# ANKMY2 Ankyrin repeat and MYND domain-containing protein 2, Homo sapiens (entries 1 to 238 of 477)

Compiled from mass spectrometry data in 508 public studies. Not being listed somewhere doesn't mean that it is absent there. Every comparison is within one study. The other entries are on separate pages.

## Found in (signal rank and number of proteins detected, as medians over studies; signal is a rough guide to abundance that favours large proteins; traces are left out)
  peripheral blood AML blasts | rank 610 of 5500 (1 study)
  peripheral blood leukemia cells | rank 810 of 5600 (2 studies, 780 to 830)
  prefrontal cortex | rank 1300 of 8500 (1 study)
  KM12L4a cells | rank 1100 of 5600 (1 study)
  mammary epithelial and breast cancer cell lines | rank 1100 of 4300 (1 study)
  telencephalic organoids | rank 1300 of 5900 (1 study)
  iPSC-derived neuronal cells | rank 1500 of 7600 (1 study)
  pleura | rank 1500 of 5500 (1 study)
  temporal cortex | rank 1500 of 4800 (2 studies, 1300 to 1600)
  bone marrow mesenchymal progenitor cells | rank 1200 of 3500 (1 study)
  blood platelets | rank 1300 of 3700 (2 studies, 750 to 1800)
  MDA-MB-468 cells | rank 1800 of 6700 (3 studies, 1300 to 2400)
  NCI-H1568 cells | rank 1900 of 7200 (1 study)
  neurons | rank 1700 of 5800 (1 study)
  double-positive cells | rank 1700 of 5800 (1 study)
  JJN-3 cells | rank 2100 of 8400 (1 study)
  GSC456 glioblastoma stem cells | rank 1900 of 7000 (1 study)
  retinal pigment epithelium | rank 2000 of 7100 (1 study)
  HFFF2 cells | rank 2000 of 6700 (1 study)
  kidney tubular epithelial cells | rank 2300 of 9200 (1 study)
  prostate cancer organoids | rank 2100 of 7100 (1 study)
  foreskin fibroblasts | rank 2100 of 7200 (1 study)
  K029A cells | rank 2100 of 6600 (1 study)
  KM12 cells | rank 1700 of 4300 (1 study)
  white matter | rank 1800 of 5200 (2 studies, 1300 to 2400)
  iPSC-derived retinal pigment epithelium | rank 2200 of 7600 (1 study)
  iPSC-derived neural cells | rank 2400 of 8300 (1 study)
  cerebral cortex | rank 1900 of 5500 (5 studies, 1800 to 3500)
  occipital cortex | rank 1600 of 3800 (1 study)
  Caco-2 cells | rank 2200 of 6800 (3 studies, 95 to 4400)
  Ewing sarcoma cells | rank 2300 of 7300 (1 study)
  MDA-MB-231-LM2 cells | rank 2000 of 5600 (1 study)
  fibroblasts (Homo sapiens with Murine respirovirus) | rank 2300 of 7300 (1 study)
  HaCaT cells (Homo sapiens with Human alphaherpesvirus 1) | rank 2100 of 5800 (1 study)
  midbrain organoids | rank 1900 of 4400 (2 studies, 1600 to 2100)
  cortical organoids | rank 2000 of 4900 (3 studies, 1700 to 2100)
  hTERT RPE-1 cells | rank 2500 of 7800 (2 studies, 2000 to 3000)
  iPSC-derived midbrain dopaminergic neurons | rank 2400 of 6800 (2 studies, 2100 to 2700)
  ovarian clear cell carcinoma cells | rank 2200 of 6100 (1 study)
  dentate gyrus | rank 2000 of 4900 (1 study)
  NALM-6 cells | rank 2600 of 8100 (1 study)
  hESC-derived organoids | rank 2400 of 7200 (1 study)
  induced neurons | rank 2500 of 7600 (3 studies, 2300 to 4600)
  RC-K8 cells | rank 2600 of 7800 (1 study)
  premotor cortex | rank 1800 of 3700 (1 study)
  HFFF2 cells (Homo sapiens with Human betaherpesvirus 5) | rank 2500 of 6800 (1 study)
  U1 cells (Homo sapiens with Human immunodeficiency virus 1) | rank 2400 of 6400 (1 study)
  SK-BR-3 cells | rank 2200 of 5600 (1 study)
  frontal cortex | rank 2200 of 5300 (2 studies, 2000 to 2400)
  HCT-15 cells | rank 2300 of 5900 (2 studies, 2200 to 2500)
  glioblastoma cells | rank 2500 of 6800 (4 studies, 550 to 4300)
  hippocampus | rank 2000 of 4100 (2 studies, 1600 to 2400)
  parietal cortex | rank 1900 of 3700 (1 study)
  umbilical vein endothelial cells | rank 1700 of 2900 (1 study)
  pancreatic neuroendocrine neoplasm | rank 2600 of 7000 (1 study)
  1321N1 cells | rank 3200 of 11000 (1 study)
  NCI-H1975 cells | rank 2800 of 7900 (1 study)
  K562 cells | rank 2500 of 6100 (21 studies, middle half 2100 to 3300)
  KBM-7 cells | rank 2700 of 7500 (1 study)
  embryoid bodies | rank 2700 of 7200 (1 study)
  T47D cells | rank 2400 of 5600 (3 studies, 1800 to 2800)
  A-498 cells | rank 2800 of 7400 (1 study)
  BJ fibroblasts | rank 1600 of 2500 (1 study)
  BLM cells | rank 2800 of 7700 (1 study)
  substantia nigra | rank 2300 of 5000 (2 studies, 1300 to 3300)
  RKO cells | rank 2800 of 7100 (4 studies, 1900 to 3300)
  fibroblasts (Homo sapiens with human cytomegalovirus) | rank 2600 of 6600 (1 study)
  neural progenitor cells | rank 2800 of 7300 (3 studies, 2200 to 3200)
  U937 cells | rank 2500 of 5700 (4 studies, 2000 to 3000)
  brain organoids (Homo sapiens with Oropouche virus) | rank 2400 of 5200 (1 study)
  HCCLM3 cells | rank 2500 of 5800 (1 study)
  MAST109 cells | rank 3100 of 8700 (1 study)
  bone marrow mesenchymal stem cells | rank 2800 of 7100 (1 study)
  HLE-B3 cells | rank 2300 of 4600 (1 study)
  T-ALL cells | rank 2900 of 7500 (1 study)
  LS180 cells | rank 3500 of 11000 (1 study)
  OVCAR-8 cells | rank 2600 of 6300 (2 studies, 1700 to 3600)
  mesenchymal stem cells | rank 2900 of 7500 (1 study)
  NCI-H929 cells | rank 3100 of 8500 (1 study)
  HFFF-TERT fibroblasts | rank 2800 of 6900 (2 studies, 2400 to 3200)
  platelets | rank 2000 of 3500 (3 studies, 1800 to 2500)
  temporal lobe | rank 2100 of 3800 (1 study)
  osteoblasts | rank 2900 of 7100 (1 study)
  stem cell-derived cerebral organoids | rank 2600 of 5600 (1 study)
  SCaBER cells | rank 2500 of 5400 (1 study)
  middle temporal gyrus | rank 2000 of 3200 (1 study)
  HL-60 cells | rank 2600 of 5700 (3 studies, 2600 to 3800)
  olfactory bulb | rank 1800 of 2700 (1 study)
  right atrial appendage | rank 2200 of 3900 (1 study)
  BT-549 cells | rank 3000 of 7200 (2 studies, 2900 to 3000)
  DLD-1 cells | rank 2800 of 6600 (5 studies, 2100 to 3200)
  iPSC-derived cortical neurons | rank 2600 of 5500 (2 studies, 1800 to 3400)
  MRC-5 cells | rank 2700 of 5900 (1 study)
  MRC-5 cells (Homo sapiens with Simian adenovirus Y25 with Severe acute respiratory syndrome coronavirus 2) | rank 2700 of 5900 (1 study)
  HFFF-TERT fibroblasts (Homo sapiens with Vaccinia virus) | rank 3000 of 6900 (2 studies, 2500 to 3500)
  sensorimotor cortex | rank 2000 of 3200 (1 study)
  endothelial colony forming cells | rank 3300 of 8300 (1 study)
  right atrium | rank 2600 of 5200 (2 studies)
  Jurkat cells | rank 3000 of 6800 (11 studies, middle half 2800 to 3200)
  ARPE-19 cells | rank 3300 of 8300 (1 study)
  U251 cells | rank 3000 of 6600 (2 studies, 2500 to 3500)
  giant cell tumor of bone cells | rank 3100 of 7000 (1 study)
  mesangial cells | rank 3000 of 6800 (1 study)
  Ishikawa cells | rank 3000 of 6800 (1 study)
  cerebellum | rank 2300 of 3700 (2 studies, 2200 to 2300)
  HEK293T cells (Homo sapiens with Severe acute respiratory syndrome coronavirus 2) | rank 2700 of 5200 (1 study)
  A1847 cells | rank 2500 of 4400 (1 study)
  iPSC-derived astrocytes (Homo sapiens with JC polyomavirus) | rank 3200 of 7600 (1 study)
  lung microvascular endothelial cells | rank 2500 of 4600 (1 study)
  HFFF-TERT fibroblasts (Homo sapiens with Human betaherpesvirus 5) | rank 3100 of 7000 (2 studies, 2600 to 3700)
  THP-1 cells | rank 2900 of 6100 (8 studies, middle half 2500 to 3600)
  left atrium | rank 2700 of 5300 (1 study)
  MDA-MB-231 cells | rank 3300 of 7700 (7 studies, 2100 to 6200)
  Kasumi-1 cells | rank 2500 of 4500 (3 studies, 1800 to 3800)
  SW480 cells | rank 3200 of 7200 (6 studies, 2300 to 4900)
  neural stem cells | rank 3500 of 8400 (2 studies, 2600 to 4300)
  AsPC-1 cells | rank 3100 of 6700 (1 study)
  iPSC-derived midbrain progenitor cells | rank 3100 of 6700 (1 study)
  iPSC-derived neurons | rank 3300 of 7500 (4 studies, 2200 to 4900)
  synovial fibroblasts | rank 2900 of 6000 (1 study)
  MCF-7 cells | rank 3300 of 7600 (10 studies, middle half 2800 to 3900)
  LM2 cells | rank 3300 of 7400 (1 study)
  patient-derived glioblastoma cells | rank 2400 of 4100 (1 study)
  HEK293 Flp-In cells | rank 3500 of 8400 (1 study)
  lentoid bodies | rank 3600 of 8700 (1 study)
  THP-1 macrophages | rank 3100 of 6300 (2 studies, 2400 to 3700)
  A673 cells | rank 3000 of 5900 (2 studies, 2300 to 3600)
  HCT116 cells | rank 3100 of 6500 (20 studies, middle half 2400 to 3400)
  iPSC-derived dopaminergic neurons | rank 3600 of 8800 (1 study)
  diffuse intrinsic pontine glioma cells | rank 2500 of 4100 (1 study)
  NCI-H292 cells | rank 3000 of 6000 (1 study)
  cultured adipocytes | rank 3000 of 6000 (1 study)
  fibroblasts | rank 3200 of 6800 (3 studies, 2300 to 4200)
  hematopoietic stem cells | rank 2300 of 3500 (1 study)
  pluripotent stem cell-derived neurons | rank 2500 of 4100 (1 study)
  SK-N-BE(2) cells | rank 3200 of 6800 (2 studies, 2700 to 3700)
  germinal vesicle oocytes | rank 3000 of 6000 (1 study)
  SK-MEL-147 cells | rank 3500 of 8000 (1 study)
  GAMG cells | rank 3300 of 7000 (2 studies, 3000 to 3600)
  SW1990 cells | rank 3300 of 7000 (1 study)
  SK-MEL-28 cells | rank 4100 of 11000 (1 study)
  melanoma cells | rank 3400 of 7400 (1 study)
  LPS141 cells | rank 3600 of 8200 (1 study)
  RCC4 cells | rank 3200 of 6300 (1 study)
  hippocampal graft (Homo sapiens with Mus musculus) | rank 3500 of 7600 (1 study)
  TIG-3 cells | rank 3200 of 6700 (1 study)
  OE19 cells | rank 2300 of 3200 (1 study)
  glioma stem cells | rank 3700 of 8500 (2 studies, 2900 to 4500)
  gastric cancer cell lines | rank 3500 of 7500 (1 study)
  HCC1937 cells | rank 2600 of 4100 (1 study)
  1BR3-hTERT cells | rank 3500 of 7400 (1 study)
  Flp-In T-REx 293 cells | rank 3700 of 8300 (1 study)
  SW620 cells | rank 3300 of 6800 (3 studies, 2900 to 4600)
  esophagus | rank 3100 of 6000 (1 study)
  iPSC-derived cardioids | rank 2800 of 4600 (1 study)
  Huh7 cells (Homo sapiens with MERS coronavirus) | rank 3400 of 6900 (1 study)
  liver | rank 3500 of 7500 (2 studies, 3400 to 3700)
  keratinocytes | rank 2700 of 4300 (1 study)
  cerebral organoids | rank 3300 of 6500 (6 studies, 2000 to 3700)
  Mast97 cells | rank 3800 of 8700 (1 study)
  HK-2 cells (Homo sapiens with Severe acute respiratory syndrome coronavirus 2) | rank 2700 of 4300 (1 study)
  cancer cell lines | rank 3400 of 6900 (2 studies, 3200 to 3700)
  low-grade serous ovarian carcinoma cell lines | rank 3100 of 5500 (1 study)
  TT cells | rank 3700 of 8100 (1 study)
  HaCaT cells | rank 3800 of 8400 (3 studies, 2200 to 4700)
  iPSC-derived cardiac cells | rank 3500 of 6800 (1 study)
  brain | rank 2900 of 4900 (2 studies, 2600 to 3200)
  peripheral blood mononuclear cells | rank 3300 of 6300 (3 studies, 2800 to 4100)
  skin fibroblasts | rank 2700 of 4100 (3 studies, 1400 to 2900)
  lymphoma cell lines | rank 4000 of 9100 (1 study)
  143B cells | rank 2800 of 4500 (1 study)
  SCC13 cells | rank 2800 of 4400 (1 study)
  brainstem | rank 2700 of 4000 (1 study)
  Ramos cells | rank 3500 of 6800 (1 study)
  T24 cells | rank 3800 of 7700 (2 studies, 3000 to 4500)
  LP-1 cells | rank 3800 of 8100 (1 study)
  MCF7 and T47D cells | rank 3700 of 7400 (1 study)
  BJ-5ta cells | rank 3400 of 6400 (1 study)
  left ventricle | rank 3400 of 6200 (3 studies, 2700 to 4000)
  A431 cells | rank 3800 of 8000 (2 studies, 2300 to 5400)
  CD34+ hematopoietic stem/progenitor cells | rank 3600 of 7000 (1 study)
  prostate cancer cells | rank 4300 of 9600 (1 study)
  KCNR cells | rank 4100 of 8700 (1 study)
  memory T cells | rank 3200 of 5500 (1 study)
  bone marrow mesenchymal stromal cells | rank 3300 of 5800 (1 study)
  Flp-In 293 cells | rank 3800 of 7700 (1 study)
  trophoblast stem cells | rank 2900 of 4400 (1 study)
  osteosarcoma cells | rank 3700 of 7100 (1 study)
  MOLM-13 cells | rank 3600 of 6600 (2 studies, 2500 to 4600)
  embryonic stem cells | rank 4000 of 8100 (4 studies, 1400 to 4500)
  HT-1080 cells | rank 3600 of 6600 (4 studies, 2600 to 4100)
  MCF10A cells | rank 3800 of 7500 (2 studies, 3000 to 4600)
  RPE1 cells | rank 3200 of 5100 (2 studies, 3100 to 3300)
  myocardium | rank 3400 of 6000 (1 study)
  pericytes (Homo sapiens with Severe acute respiratory syndrome coronavirus 2) | rank 3600 of 6500 (1 study)
  SUM159PT cells | rank 3300 of 5600 (5 studies, 1600 to 3600)
  BT-20 cells | rank 3500 of 6000 (2 studies, 2700 to 4200)
  HEL92.1.7 cells | rank 3400 of 5800 (1 study)
  KM12SM cells | rank 3600 of 6700 (1 study)
  A375 cells | rank 3900 of 7500 (2 studies, 3200 to 4600)
  HPAC cells | rank 3500 of 6100 (1 study)
  lung | rank 4400 of 9800 (2 studies, 4200 to 4700)
  Huh7 cells (Homo sapiens with SARS coronavirus) | rank 3600 of 6500 (1 study)
  induced pluripotent stem cells | rank 4000 of 7900 (8 studies, middle half 3600 to 5100)
  microglia | rank 3800 of 7200 (1 study)
  H4 cells | rank 3200 of 5100 (1 study)
  differentiated neural progenitor cells | rank 3500 of 5900 (1 study)
  cancer-associated fibroblasts | rank 3700 of 6700 (2 studies, 2900 to 4500)
  HT-29 cells | rank 4100 of 8300 (4 studies, 3300 to 4900)
  PANC-1 cells | rank 3800 of 7200 (4 studies, 3200 to 4500)
  pericytes (Homo sapiens with Human immunodeficiency virus 1 with Severe acute respiratory syndrome coronavirus 2) | rank 3700 of 6500 (1 study)
  U-87 MG cells | rank 4000 of 7900 (2 studies, 3100 to 5000)
  THP-1 macrophages (Homo sapiens with Vaccinia virus) | rank 3900 of 7200 (1 study)
  MV4-11 cells | rank 3800 of 7000 (4 studies, 3700 to 4000)
  AC16 cells (Homo sapiens with Severe acute respiratory syndrome coronavirus 2) | rank 3000 of 4400 (1 study)
  iPSC-derived astrocytes | rank 3800 of 6900 (3 studies, 3400 to 4100)
  SNU-423 cells | rank 3700 of 6600 (1 study)
  HEK293T cells | rank 3900 of 7400 (12 studies, middle half 3700 to 4500)
  KYSE-270 cells | rank 4200 of 8300 (1 study)
  tumor | rank 3600 of 6200 (1 study)
  skin tumor | rank 3700 of 6500 (1 study)
  H460 cells | rank 3700 of 6500 (1 study)
  MelJuSo cells | rank 3800 of 6700 (1 study)
  SNU-C5 cells (Homo sapiens with Escherichia coli) | rank 4400 of 9100 (1 study)
  SET-2 cells | rank 3500 of 5900 (1 study)
  MEL202 R625G-DEG cells | rank 4100 of 7900 (1 study)
  adrenal gland | rank 3700 of 6300 (1 study)
  kidney tubulointerstitium | rank 3800 of 6800 (1 study)
  SNU-C5 cells | rank 4200 of 8000 (1 study)
  A549-ACE2 cells (Homo sapiens with Severe acute respiratory syndrome coronavirus 2) | rank 3700 of 6300 (1 study)
  Capan-2 cells | rank 3300 of 4900 (1 study)
  sperm | rank 3800 of 6800 (2 studies, 2600 to 5100)
  pericytes | rank 3800 of 6500 (1 study)
  AC16 cells | rank 3800 of 6500 (2 studies)
  MM.1S cells | rank 4300 of 8300 (1 study)
  cardiac organoids | rank 3800 of 6600 (1 study)
  UT-7 cells | rank 3600 of 5900 (1 study)
  Hep3B2.1-7 cells | rank 3800 of 6600 (1 study)